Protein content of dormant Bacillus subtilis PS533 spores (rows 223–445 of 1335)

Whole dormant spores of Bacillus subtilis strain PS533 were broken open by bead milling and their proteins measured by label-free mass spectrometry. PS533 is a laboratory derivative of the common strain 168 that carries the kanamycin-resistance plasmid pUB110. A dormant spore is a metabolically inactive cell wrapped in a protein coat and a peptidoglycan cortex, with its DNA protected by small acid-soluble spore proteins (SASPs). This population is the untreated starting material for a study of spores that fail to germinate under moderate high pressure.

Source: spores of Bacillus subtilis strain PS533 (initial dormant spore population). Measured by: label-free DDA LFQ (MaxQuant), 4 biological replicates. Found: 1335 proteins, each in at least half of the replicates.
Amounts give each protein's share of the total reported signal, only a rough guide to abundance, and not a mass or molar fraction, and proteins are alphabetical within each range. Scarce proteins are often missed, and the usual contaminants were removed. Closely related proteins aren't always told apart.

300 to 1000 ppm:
- Intracellular exo-alpha-L-arabinofuranosidase 2 (abf2)
- Biotin carboxyl carrier protein of acetyl-CoA carboxylase (accB)
- Biotin carboxylase 1 (accC1)
- Adenylate kinase (adk)
- NADH dehydrogenase (ahpF)
- Putative aldehyde dehydrogenase AldY (aldY)
- Alanine racemase 2 (alr2)
- Aspartate ammonia-lyase (ansB)
- Adenine phosphoribosyltransferase (apt)
- Arginine-binding extracellular protein ArtP (artP)
- Aspartate aminotransferase (aspB)
- ATP synthase epsilon chain (atpC)
- ATP synthase subunit b (atpF)
- ATP synthase subunit delta (atpH)
- Disulfide bond formation protein D (bdbD)
- Large ribosomal subunit assembly factor BipA (bipA)
- Monothiol bacilliredoxin BrxC (brxC)
- Coproheme decarboxylase (chdC)
- ATP-dependent protease ATPase subunit ClpY (clpY)
- Inner spore coat protein H (cotH)
- Coproporphyrin III ferrochelatase (cpfC)
- Sigma-G-dependent sporulation-specific SASP protein (csgA)
- DEAD-box ATP-dependent RNA helicase CshB (cshB)
- Copper-binding protein CutI (cutI)
- HTH-type transcriptional regulator CymR (cymR)
- Cysteine synthase (cysK)
- Cysteine--tRNA ligase (cysS)
- D-alanyl-D-alanine carboxypeptidase DacB (dacB)
- 4-hydroxy-tetrahydrodipicolinate synthase (dapA)
- 2,3,4,5-tetrahydropyridine-2,6-dicarboxylate N-acetyltransferase (dapH)
- Transcriptional regulatory protein DegU (degU)
- Deoxyribose-phosphate aldolase (deoC)
- GTPase Der (der)
- 2,3-dihydro-2,3-dihydroxybenzoate dehydrogenase (dhbA)
- 1-deoxy-D-xylulose 5-phosphate reductoisomerase (dxr)
- Elongation factor P (efp)
- Carboxylesterase (est)
- Malonyl CoA-acyl carrier protein transacylase (fabD)
- 3-oxoacyl-[acyl-carrier-protein] synthase 2 (fabF)
- 3-oxoacyl-[acyl-carrier-protein] reductase FabG (fabG)
- Beta-ketoacyl-[acyl-carrier-protein] synthase III 1 (fabHA)
- Enoyl-[acyl-carrier-protein] reductase [NADH] FabI (fabI)
- Flotillin-like protein FloA (floA)
- Bifunctional protein FolD (folD)
- GTP cyclohydrolase 1 (folE)
- PTS system fructose-specific EIIABC component (fruA)
- Signal recognition particle receptor FtsY (ftsY)
- Fumarate hydratase class II (fumC)
- UDP-glucose 4-epimerase (galE)
- Galactokinase (galK)
- Aldose 1-epimerase (galM)
- Glycine cleavage system H protein (gcvH)
- Probable glycine dehydrogenase (decarboxylating) subunit 1 (gcvPA)
- Probable glycine dehydrogenase (decarboxylating) subunit 2 (gcvPB)
- Aminomethyltransferase (gcvT)
- Phosphoglucosamine mutase (glmM)
- Aerobic glycerol-3-phosphate dehydrogenase (glpD)
- Glycerol kinase (glpK)
- Glycine--tRNA ligase alpha subunit (glyQ)
- Glycine--tRNA ligase beta subunit (glyS)
- Cell cycle protein GpsB (gpsB)
- DNA gyrase subunit A (gyrA)
- DNA gyrase subunit B (gyrB)
- Glutamate-1-semialdehyde 2,1-aminomutase (hemL)
- RNA-binding protein Hfq (hfq)
- Heme-degrading monooxygenase HmoB (hmoB)
- Flavohemoprotein (hmp)
- 33 kDa chaperonin (hslO)
- Imidazolonepropionase (hutI)
- Translation initiation factor IF-3 (infC)
- 2-C-methyl-D-erythritol 2,4-cyclodiphosphate synthase (ispF)
- Non-homologous end joining protein Ku (ku)
- DNA ligase (ligA)
- Lipoate-protein ligase LplJ (lplJ)
- Diaminopimelate decarboxylase (lysA)
- Malate dehydrogenase (mdh)
- Alpha-galactosidase (melA)
- 1,4-dihydroxy-2-naphthoyl-CoA synthase (menB)
- Putative ring-cleaving dioxygenase MhqA (mhqA)
- tRNA-specific 2-thiouridylase MnmA (mnmA)
- Extracellular metalloprotease (mpr)
- Cell shape-determining protein MreB (mreB)
- Metalloregulation DNA-binding stress protein (mrgA)
- Oligosaccharides import ATP-binding protein MsmX (msmX)
- UDP-N-acetylmuramate--L-alanine ligase (murC)
- FMN reductase (NADPH) (nfrA1)
- FMN reductase [NAD(P)H] (nfrA2)
- Oligoribonuclease NrnB (nrnB)
- Transcription termination/antitermination protein NusA (nusA)
- Transcription termination/antitermination protein NusG (nusG)
- 2-oxoglutarate dehydrogenase E1 component (odhA)
- Organic hydroperoxide resistance protein OhrB (ohrB)
- Oligopeptide transport ATP-binding protein OppD (oppD)
- Oligopeptide transport ATP-binding protein OppF (oppF)
- Glycine betaine-binding protein OpuAC (opuAC)
- Pyrimidine-nucleoside phosphorylase (pdp)
- Pyridoxal 5'-phosphate synthase subunit PdxT (pdxT)
- 6-phosphogluconolactonase (pgl)
- Phenylalanine--tRNA ligase beta subunit (pheT)
- Alkaline phosphatase 4 (phoA)
- PhoH-like protein (phoH)
- Polyketide synthase PksN (pksN)
- DNA polymerase I (polA)
- Peptidyl-prolyl cis-trans isomerase B (ppiB)
- Peptide chain release factor 2 (prfB)
- Ribose-phosphate pyrophosphokinase (prs)
- Phosphate-binding protein PstS (pstS)
- PTS system glucose-specific EIICBA component (ptsG)
- Purine nucleoside phosphorylase 1 (punA)
- Adenylosuccinate synthetase (purA)
- Pyruvate carboxylase (pyc)
- Uridylate kinase (pyrH)
- Ribosome-binding factor A (rbfA)
- D-ribose pyranase (rbsD)
- Ribokinase (rbsK)
- Transcription termination factor Rho (rho)
- Riboflavin biosynthesis protein RibBA (ribBA)
- 6,7-dimethyl-8-ribityllumazine synthase (ribH)
- Ribosome maturation factor RimM (rimM)
- Ribosome maturation factor RimP (rimP)
- Ribonuclease J2 (rnjB)
- Ribonuclease Y (rny)
- 1-pyrroline-5-carboxylate dehydrogenase (rocA)
- Arginase (rocF)
- Large ribosomal subunit protein uL3 (rplC)
- Large ribosomal subunit protein bL9 (rplI)
- Large ribosomal subunit protein uL15 (rplO)
- Large ribosomal subunit protein uL16 (rplP)
- Large ribosomal subunit protein uL18 (rplR)
- Large ribosomal subunit protein bL19 (rplS)
- Large ribosomal subunit protein bL21 (rplU)
- Large ribosomal subunit protein uL23 (rplW)
- Large ribosomal subunit protein uL24 (rplX)
- Large ribosomal subunit protein bL27 (rpmA)
- Large ribosomal subunit protein uL29 (rpmC)
- DNA-directed RNA polymerase subunit delta (rpoE)
- DNA-directed RNA polymerase subunit omega (rpoZ)
- Small ribosomal subunit protein uS11 (rpsK)
- Small ribosomal subunit protein uS19 (rpsS)
- Protein translocase subunit SecA (secA)
- D-3-phosphoglycerate dehydrogenase (serA)
- Serine--tRNA ligase (serS)
- Agmatinase (speB)
- Polyamine aminopropyltransferase (speE)
- Spore photoproduct lyase (splB)
- Stage III sporulation protein AG (spoIIIAG)
- Sporulation-specific transcription factor SpoVIF (spoVIF)
- Sporulenol synthase (sqhC)
- Small, acid-soluble spore protein H (sspH)
- Small, acid-soluble spore protein M (sspM)
- Cysteine desulfurase SufS (sufS)
- Queuine tRNA-ribosyltransferase (tgt)
- Thiol peroxidase (tpx)
- Thioredoxin reductase (trxB)
- Tyrosine--tRNA ligase 1 (tyrS1)
- Uracil phosphoribosyltransferase (upp)
- UvrABC system protein A (uvrA)
- Sporulation-specific protease YabG (yabG)
- Spore protein YabP (yabP)
- Uncharacterized oxidoreductase YccK (yccK)
- Ribosome-binding ATPase YchF (ychF)
- Uncharacterized protein YckD (yckD)
- Putative monooxygenase YcnE (ycnE)
- 5-amino-6-(5-phospho-D-ribitylamino)uracil phosphatase YcsE (ycsE)
- Thioredoxin-like protein YdbP (ydbP)
- Uncharacterized lipoprotein YerH (yerH)
- Uncharacterized protein YetH (yetH)
- Uncharacterized protein YfhS (yfhS)
- Uncharacterized protein YfkD (yfkD)
- Probable metallo-hydrolase YflN (yflN)
- Putative NADP-dependent oxidoreductase YfmJ (yfmJ)
- Uncharacterized FAD-linked oxidoreductase YgaK (ygaK)
- Uncharacterized protein YgzA (ygzA)
- Uncharacterized protein YhbB (yhbB)
- Uncharacterized protein YhcM (yhcM)
- UPF0342 protein YheA (yheA)
- Probable metallo-hydrolase YhfI (yhfI)
- Uncharacterized protein YhfM (yhfM)
- Oxaloacetate tautomerase YisK (yisK)
- Nucleotide-binding protein BSU11020 (yitK)
- Putative acetyltransferase YjbC (yjbC)
- Putative phosphoesterase YjcG (yjcG)
- Uncharacterized protein YjfA (yjfA)
- Uncharacterized protein YjoA (yjoA)
- UPF0111 protein YkaA (ykaA)
- UPF0637 protein YktB (yktB)
- Uncharacterized protein YkuJ (ykuJ)
- Uncharacterized protein YlbA (ylbA)
- Uncharacterized membrane protein YmfM (ymfM)
- Uncharacterized protein YndB (yndB)
- Putative NAD(P)H nitroreductase YodC (yodC)
- Uncharacterized oxidoreductase YoxD (yoxD)
- Carboxypeptidase 1 (ypwA)
- Uncharacterized protein YqeH (yqeH)
- Probable RNA-binding protein YqeI (yqeI)
- Uncharacterized protein YqhO (yqhO)
- Uncharacterized peptidase YqhT (yqhT)
- Leucine dehydrogenase (yqiT)
- Spore coat protein F-like protein YraG (yraG)
- Sec translocon accessory complex subunit YrbF (yrbF)
- Uncharacterized acyl--CoA ligase YtcI (ytcI)
- Thioredoxin-like protein YtpP (ytpP)
- Bifunctional malic/malolactic enzyme (ytsJ)
- Uncharacterized protein YtxH (ytxH)
- Uncharacterized protein YtxO (ytxO)
- Uncharacterized protein YugN (yugN)
- Uncharacterized protein YurZ (yurZ)
- Uncharacterized protein YusN (yusN)
- Uncharacterized lipoprotein YutC (yutC)
- Uncharacterized protein YuzC (yuzC)
- Uncharacterized protein YuzM (yuzM)
- Uncharacterized isochorismatase family protein YwoC (ywoC)
- General stress protein 14 (ywrO)
- Uncharacterized protein YwsA (ywsA)
- Uncharacterized protein YxeD (yxeD)
- Uncharacterized protein YybI (yybI)
- Glucose-6-phosphate 1-dehydrogenase (zwf)

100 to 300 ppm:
- D-alanine--D-alanine ligase (ddl)
- Membrane protein NfeD1b (nfeD1)
- Uncharacterized protein YdcI (ydcI)
- Fe(3+)-citrate-binding protein YfmC (yfmC)
- Uncharacterized ABC transporter ATP-binding protein YkpA (ykpA)
- Uncharacterized NAD(P)H oxidoreductase YrkL (yrkL)